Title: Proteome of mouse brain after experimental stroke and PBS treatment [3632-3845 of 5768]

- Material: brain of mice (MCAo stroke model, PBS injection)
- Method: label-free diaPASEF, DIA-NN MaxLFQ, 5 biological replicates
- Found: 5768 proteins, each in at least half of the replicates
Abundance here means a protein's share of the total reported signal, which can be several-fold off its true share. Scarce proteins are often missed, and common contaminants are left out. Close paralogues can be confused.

rank	gene	accession	protein	share (ppm)	found in
3632	Pank4	Q80YV4	4'-phosphopantetheine phosphatase	36	5/5
3633	Fhip1b	Q3U2I3	FHF complex subunit HOOK-interacting protein 1B	36	5/5
3634	Metap2	O08663	Methionine aminopeptidase 2	36	5/5
3635	Eif3k	Q9DBZ5	Eukaryotic translation initiation factor 3 subunit K	36	5/5
3636	Tsnax	Q9QZE7	Translin-associated protein X	36	5/5
3637	Lrp1b	Q9JI18	Low-density lipoprotein receptor-related protein 1B	36	5/5
3638	Amot	Q8VHG2	Angiomotin	36	5/5
3639	Alkbh5	Q3TSG4	RNA demethylase ALKBH5	36	5/5
3640	Vps8	Q0P5W1	Vacuolar protein sorting-associated protein 8 homolog	36	5/5
3641	Cers6	Q8C172	Ceramide synthase 6	36	3/5
3642	Spata2l	Q8BNN1	Spermatogenesis-associated protein 2-like protein	36	5/5
3643	Fbxo21	Q8VDH1	F-box only protein 21	36	5/5
3644	Abcc4	E9Q236	ATP-binding cassette sub-family C member 4	36	5/5
3645	Aftph	Q80WT5	Aftiphilin	36	5/5
3646	Ccdc90b	Q8C3X2	Coiled-coil domain-containing protein 90B, mitochondrial	36	5/5
3647	Man1a2	P39098	Mannosyl-oligosaccharide 1,2-alpha-mannosidase IB	36	5/5
3648	Vps11	Q91W86	Vacuolar protein sorting-associated protein 11 homolog	36	5/5
3649	Selenoo	Q9DBC0	Protein adenylyltransferase SelO, mitochondrial	36	5/5
3650	Stat3	P42227	Signal transducer and activator of transcription 3	36	5/5
3651	Itch	Q8C863	E3 ubiquitin-protein ligase Itchy	35	5/5
3652	Dgkd	E9PUQ8	Diacylglycerol kinase delta	35	5/5
3653	Numa1	E9Q7G0	Nuclear mitotic apparatus protein 1	35	5/5
3654	Pam	P97467	Peptidyl-glycine alpha-amidating monooxygenase	35	5/5
3655	Pdzd11	Q9CZG9	PDZ domain-containing protein 11	35	5/5
3656	Npl	Q9DCJ9	N-acetylneuraminate lyase	35	5/5
3657	Smc3	Q9CW03	Structural maintenance of chromosomes protein 3	35	5/5
3658	Chmp3	Q9CQ10	Charged multivesicular body protein 3	35	5/5
3659	Mrps27	Q8BK72	Small ribosomal subunit protein mS27	35	5/5
3660	Mob2	Q8VI63	MOB kinase activator 2	35	5/5
3661	Zyg11b	Q3UFS0	Protein zyg-11 homolog B	35	5/5
3662	Xrn1	P97789	5'-3' exoribonuclease 1	35	5/5
3663	Lzts1	P60853	Leucine zipper putative tumor suppressor 1	35	5/5
3664	Sptlc1	O35704	Serine palmitoyltransferase 1	35	5/5
3665	Fryl	F8VQ05	FRY like transcription coactivator	35	5/5
3666	Trhde	Q8K093	Thyrotropin-releasing hormone-degrading ectoenzyme	35	5/5
3667	C9orf72	Q6DFW0	Guanine nucleotide exchange factor C9orf72 homolog	35	5/5
3668	Slitrk1	Q810C1	SLIT and NTRK-like protein 1	35	5/5
3669	Pigs	Q6PD26	GPI-anchor transamidase component PIGS	35	5/5
3670	Fmn2	Q9JL04	Formin-2	35	5/5
3671	B3glct	Q8BHT6	Beta-1,3-glucosyltransferase	35	5/5
3672	Jph4	Q80WT0	Junctophilin-4	35	5/5
3673	Mgrn1	Q9D074	E3 ubiquitin-protein ligase MGRN1	35	5/5
3674	Akt1	P31750	RAC-alpha serine/threonine-protein kinase	35	5/5
3675	Jmy	Q9QXM1	Junction-mediating and -regulatory protein	35	5/5
3676	Gfer	P56213	FAD-linked sulfhydryl oxidase ALR	35	4/5
3677	Sec61b	Q9CQS8	Protein transport protein Sec61 subunit beta	35	5/5
3678	Papss2	O88428	Bifunctional 3'-phosphoadenosine 5'-phosphosulfate synthase 2	35	5/5
3679	Rabggtb	P53612	Geranylgeranyl transferase type-2 subunit beta	35	5/5
3680	Ptprg	Q05909	Receptor-type tyrosine-protein phosphatase gamma	35	5/5
3681	Dnal1	Q05A62	Dynein axonemal light chain 1	35	4/5
3682	Aaas	P58742	Aladin	35	5/5
3683	Hacl1	Q9QXE0	2-hydroxyacyl-CoA lyase 1	35	5/5
3684	Gsdme	Q9Z2D3	Gasdermin-E	35	5/5
3685	Faim	Q9WUD8	Fas apoptotic inhibitory molecule 1	35	5/5
3686	Arhgef1	Q61210	Rho guanine nucleotide exchange factor 1	35	5/5
3687	Sorbs3	Q9R1Z8	Vinexin	35	5/5
3688	Iqgap2	Q3UQ44	Ras GTPase-activating-like protein IQGAP2	35	5/5
3689	Pcyox1l	Q8C7K6	Prenylcysteine oxidase 1-like	35	5/5
3690	Cacng2	O88602	Voltage-dependent calcium channel gamma-2 subunit	35	5/5
3691	Sntb1	Q99L88	Beta-1-syntrophin	35	5/5
3692	Spock1	Q62288	Testican-1	35	5/5
3693	Ecsit	Q9QZH6	Evolutionarily conserved signaling intermediate in Toll pathway, mitochondrial	35	5/5
3694	Myo1c	Q9WTI7	Unconventional myosin-Ic	35	5/5
3695	Zranb2	Q9R020	Zinc finger Ran-binding domain-containing protein 2	35	5/5
3696	Casp3	P70677	Caspase-3	35	5/5
3697	Ccdc9	Q8VC31	Coiled-coil domain-containing protein 9	35	5/5
3698	Bzw2	Q91VK1	eIF5-mimic protein 1	35	5/5
3699	Jph1	Q9ET80	Junctophilin-1	35	5/5
3700	Ephb2	P54763	Ephrin type-B receptor 2	35	5/5
3701	Maea	Q4VC33	E3 ubiquitin-protein transferase MAEA	35	5/5
3702	Mlst8	Q9DCJ1	Target of rapamycin complex subunit LST8	35	5/5
3703	Hecw1	Q8K4P8	E3 ubiquitin-protein ligase HECW1	35	5/5
3704	Mta3	Q924K8	Metastasis-associated protein MTA3	35	5/5
3705	Ctnnbl1	Q9CWL8	Beta-catenin-like protein 1	35	5/5
3706	Ubtf	P25976	Nucleolar transcription factor 1	35	5/5
3707	Atg3	Q9CPX6	Ubiquitin-like-conjugating enzyme ATG3	34	4/5
3708	Dhrs7	Q9CXR1	Dehydrogenase/reductase SDR family member 7	34	5/5
3709	Tbc1d19	Q8VDV7	TBC1 domain family, member 19	34	5/5
3710	Arpp19	P56212	cAMP-regulated phosphoprotein 19	34	5/5
3711	Mad1l1	Q9WTX8	Mitotic spindle assembly checkpoint protein MAD1	34	5/5
3712	Atg4c	Q811C2	Cysteine protease ATG4C	34	5/5
3713	Pnkp	Q9JLV6	Bifunctional polynucleotide phosphatase/kinase	34	5/5
3714	Jakmip1	Q8BVL9	Janus kinase and microtubule-interacting protein 1	34	5/5
3715	Acad10	Q8K370	Acyl-CoA dehydrogenase family member 10	34	5/5
3716	Mturn	Q8CGA4	Maturin	34	4/5
3717	Cnot3	Q8K0V4	CCR4-NOT transcription complex subunit 3	34	5/5
3718	Lrrtm3	Q8BZ81	Leucine-rich repeat transmembrane neuronal protein 3	34	5/5
3719	Rbbp7	Q60973	Histone-binding protein RBBP7	34	5/5
3720	Matn4	O89029	Matrilin-4	34	5/5
3721	Acox3	Q9EPL9	Peroxisomal acyl-coenzyme A oxidase 3	34	5/5
3722	Dtx3	Q80V91	Probable E3 ubiquitin-protein ligase DTX3	34	5/5
3723	Pdxdc1	Q99K01	Pyridoxal-dependent decarboxylase domain-containing protein 1	34	5/5
3724	Efl1	Q8C0D5	Elongation factor-like GTPase 1	34	5/5
3725	Rufy2	Q8R4C2	RUN and FYVE domain-containing protein 2	34	4/5
3726	Znfx1	Q8R151	NFX1-type zinc finger-containing protein 1	34	5/5
3727	Ptprj	Q64455	Receptor-type tyrosine-protein phosphatase eta	34	5/5
3728	Mrpl27	Q99N92	Large ribosomal subunit protein bL27m	34	5/5
3729	Mrps28	Q9CY16	Small ribosomal subunit protein bS1m	34	5/5
3730	Cygb	Q9CX80	Cytoglobin	34	5/5
3731	Edil3	O35474	EGF-like repeat and discoidin I-like domain-containing protein 3	34	5/5
3732	Trmu	Q9DAT5	Mitochondrial tRNA-specific 2-thiouridylase 1	34	5/5
3733	Tmpo	Q61033	Lamina-associated polypeptide 2, isoforms alpha/zeta	34	5/5
3734	Anapc1	P53995	Anaphase-promoting complex subunit 1	34	5/5
3735	Mrps26	Q80ZS3	Small ribosomal subunit protein mS26	34	5/5
3736	Plin3	Q9DBG5	Perilipin-3	34	5/5
3737	Shtn1	Q8K2Q9	Shootin-1	34	5/5
3738	Sestd1	Q80UK0	SEC14 domain and spectrin repeat-containing protein 1	34	5/5
3739	Itfg2	Q91WI7	KICSTOR complex protein ITFG2	34	5/5
3740	Ppp1r12c	Q3UMT1	Protein phosphatase 1 regulatory subunit 12C	34	5/5
3741	Eloa	Q8CB77	Elongin-A	34	5/5
3742	Dhx29	Q6PGC1	ATP-dependent RNA helicase DHX29	34	5/5
3743	Ankrd28	Q505D1	Serine/threonine-protein phosphatase 6 regulatory ankyrin repeat subunit A	34	5/5
3744	Cacna2d2	Q6PHS9	Voltage-dependent calcium channel subunit alpha-2/delta-2	34	5/5
3745	Lrg1	Q91XL1	Leucine-rich HEV glycoprotein	34	3/5
3746	Fundc2	Q9D6K8	FUN14 domain-containing protein 2	34	5/5
3747	Sec16a	E9QAT4	Protein transport protein Sec16A	34	5/5
3748	Hdhd5	Q91WM2	Haloacid dehalogenase-like hydrolase domain-containing 5	34	5/5
3749	Cdc40	Q9DC48	Pre-mRNA-processing factor 17	34	5/5
3750	Ephb3	P54754	Ephrin type-B receptor 3	34	5/5
3751	Smyd5	Q3TYX3	Protein-lysine N-trimethyltransferase SMYD5	34	5/5
3752	Thbs4	Q9Z1T2	Thrombospondin-4	34	5/5
3753	Tex264	E9Q137	Testis-expressed protein 264 homolog	34	5/5
3754	Dnajc7	Q9QYI3	DnaJ homolog subfamily C member 7	34	5/5
3755	Serpina1e	Q00898	Alpha-1-antitrypsin 1-5	34	5/5
3756	Xrn2	Q9DBR1	5'-3' exoribonuclease 2	34	5/5
3757	Porcn	Q9JJJ7	Protein-serine O-palmitoleoyltransferase porcupine	34	5/5
3758	Ssbp3	Q9D032	Single-stranded DNA-binding protein 3	34	5/5
3759	Washc2	Q6PGL7	WASH complex subunit 2	34	5/5
3760	Grik3	B1AS29	Glutamate receptor ionotropic, kainate 3	34	5/5
3761	Tprkb	Q8QZZ7	EKC/KEOPS complex subunit Tprkb	34	5/5
3762	Sdhaf2	Q8C6I2	Succinate dehydrogenase assembly factor 2, mitochondrial	34	5/5
3763	Ipo11	Q8K2V6	Importin-11	34	5/5
3764	Raph1	F2Z3U3	Ras association (RalGDS/AF-6) and pleckstrin homology domains 1	34	5/5
3765	Isca2	Q9DCB8	Iron-sulfur cluster assembly 2 homolog, mitochondrial	34	5/5
3766	Phkb	Q7TSH2	Phosphorylase b kinase regulatory subunit beta	34	5/5
3767	Ubtd2	Q6PGH0	Ubiquitin domain-containing protein 2	33	5/5
3768	Katnal1	Q8K0T4	Katanin p60 ATPase-containing subunit A-like 1	33	5/5
3769	Tbl2	Q9R099	Transducin beta-like protein 2	33	5/5
3770	Btrc	Q3ULA2	F-box/WD repeat-containing protein 1A	33	4/5
3771	Emc3	Q99KI3	ER membrane protein complex subunit 3	33	5/5
3772	Pdgfrb	P05622	Platelet-derived growth factor receptor beta	33	5/5
3773	Rprd1b	Q9CSU0	Regulation of nuclear pre-mRNA domain-containing protein 1B	33	5/5
3774	Sart1	Q9Z315	U4/U6.U5 tri-snRNP-associated protein 1	33	5/5
3775	Hspa13	Q8BM72	Heat shock 70 kDa protein 13	33	5/5
3776	Bag3	Q9JLV1	BAG family molecular chaperone regulator 3	33	5/5
3777	Cfdp1	O88271	Craniofacial development protein 1	33	5/5
3778	Sgpl1	Q8R0X7	Sphingosine-1-phosphate lyase 1	33	5/5
3779	Nup54	Q8BTS4	Nuclear pore complex protein Nup54	33	5/5
3780	Tmem132a	Q922P8	Transmembrane protein 132A	33	5/5
3781	Dock10	Q8BZN6	Dedicator of cytokinesis protein 10	33	5/5
3782	Skic3	F8VPK0	Superkiller complex protein 3	33	5/5
3783	Usp10	P52479	Ubiquitin carboxyl-terminal hydrolase 10	33	5/5
3784	Mtap	Q9CQ65	S-methyl-5'-thioadenosine phosphorylase	33	5/5
3785	Hdac3	O88895	Histone deacetylase 3	33	5/5
3786	Parvb	Q9ES46	Beta-parvin	33	5/5
3787	Flii	Q9JJ28	Protein flightless-1 homolog	33	5/5
3788	Pcnp	Q6P8I4	PEST proteolytic signal-containing nuclear protein	33	5/5
3789	Uck1	P52623	Uridine-cytidine kinase 1	33	5/5
3790	Serpina3n	Q91WP6	Serine protease inhibitor A3N	33	5/5
3791	Pde10a	Q8CA95	cAMP and cAMP-inhibited cGMP 3',5'-cyclic phosphodiesterase 10A	33	5/5
3792	Sppl2b	Q3TD49	Signal peptide peptidase-like 2B	33	5/5
3793	Cdk9	Q99J95	Cyclin-dependent kinase 9	33	5/5
3794	Tnfaip8l3	Q3TBL6	Tumor necrosis factor alpha-induced protein 8-like protein 3	33	5/5
3795	Kcnq3	Q8K3F6	Potassium voltage-gated channel subfamily KQT member 3	33	5/5
3796	Scg5	P12961	Neuroendocrine protein 7B2	33	4/5
3797	Supt5h	O55201	Transcription elongation factor SPT5	33	5/5
3798	Slc25a35	Q5SWT3	Solute carrier family 25 member 35	33	5/5
3799	Hectd3	Q3U487	E3 ubiquitin-protein ligase HECTD3	33	5/5
3800	Aars2	Q14CH7	Alanine--tRNA ligase, mitochondrial	33	5/5
3801	Psmg1	Q9JK23	Proteasome assembly chaperone 1	33	5/5
3802	Atg13	Q91YI1	Autophagy-related protein 13	33	5/5
3803	Pars2	Q8CFI5	Probable proline--tRNA ligase, mitochondrial	33	5/5
3804	Ube4a	E9Q735	Ubiquitin conjugation factor E4 A	33	5/5
3805	Bsdc1	Q80Y55	BSD domain-containing protein 1	33	5/5
3806	Kiaa1549	Q68FD9	UPF0606 protein KIAA1549	33	5/5
3807	Sdk2	Q6V4S5	Protein sidekick-2	33	5/5
3808	Camsap1	A2AHC3	Calmodulin-regulated spectrin-associated protein 1	33	5/5
3809	Rps6ka5	Q8C050	Ribosomal protein S6 kinase alpha-5	33	5/5
3810	Ranbp9	P69566	Ran-binding protein 9	33	5/5
3811	Lrfn1	Q2WF71	Leucine-rich repeat and fibronectin type III domain-containing protein 1	33	5/5
3812	Ube3b	Q9ES34	Ubiquitin-protein ligase E3B	33	5/5
3813	Vasp	P70460	Vasodilator-stimulated phosphoprotein	33	5/5
3814	Q8VE95	Q8VE95	UPF0598 protein C8orf82 homolog	33	5/5
3815	Nt5e	Q61503	5'-nucleotidase	33	5/5
3816	Mob1b/Mob1a	Q8BPB0	MOB kinase activator 1B	33	5/5
3817	B3gat3	P58158	Galactosylgalactosylxylosylprotein 3-beta-glucuronosyltransferase 3	33	5/5
3818	Lrrc40	Q9CRC8	Leucine-rich repeat-containing protein 40	33	5/5
3819	Fga	E9PV24	Fibrinogen alpha chain	33	5/5
3820	Poglut1	Q8BYB9	Protein O-glucosyltransferase 1	33	5/5
3821	Commd8	Q9CZG3	COMM domain-containing protein 8	33	4/5
3822	Kctd6	Q8BNL5	BTB/POZ domain-containing protein KCTD6	33	5/5
3823	Endog	O08600	Endonuclease G, mitochondrial	33	5/5
3824	Cfh	P06909	Complement factor H	33	4/5
3825	Serpinb9	O08797	Leukocyte elastase inhibitor	33	5/5
3826	Iglon5	Q8HW98	IgLON family member 5	33	5/5
3827	Serpinc1	P32261	Antithrombin-III	33	4/5
3828	Kazn	Q69ZS8	Kazrin	33	5/5
3829	Gabrb2	P63137	Gamma-aminobutyric acid receptor subunit beta-2	33	4/5
3830	Msmo1	Q9CRA4	Methylsterol monooxygenase 1	33	5/5
3831	Tmeff1	Q6PFE7	Tomoregulin-1	33	5/5
3832	Kctd1	Q5M956	BTB/POZ domain-containing protein KCTD1	33	4/5
3833	Lmf1	Q3U3R4	Lipase maturation factor 1	33	5/5
3834	Itga7	Q61738	Integrin alpha-7	33	5/5
3835	Adgrl2	Q8JZZ7	Adhesion G protein-coupled receptor L2	32	5/5
3836	Exosc4	Q921I9	Exosome complex component RRP41	32	5/5
3837	Pygl	Q9ET01	Glycogen phosphorylase, liver form	32	5/5
3838	Commd10	Q8JZY2	COMM domain-containing protein 10	32	5/5
3839	Kcmf1	Q80UY2	E3 ubiquitin-protein ligase KCMF1	32	5/5
3840	Pnpla8	Q8K1N1	Calcium-independent phospholipase A2-gamma	32	5/5
3841	Uqcr11	Q9CPX8	Cytochrome b-c1 complex subunit 10	32	5/5
3842	Chmp7	Q8R1T1	Charged multivesicular body protein 7	32	5/5
3843	Chchd4	Q8VEA4	Mitochondrial intermembrane space import and assembly protein 40	32	5/5
3844	Hmgb3	O54879	High mobility group protein B3	32	5/5
3845	Miga2	Q8BK03	Mitoguardin 2	32	5/5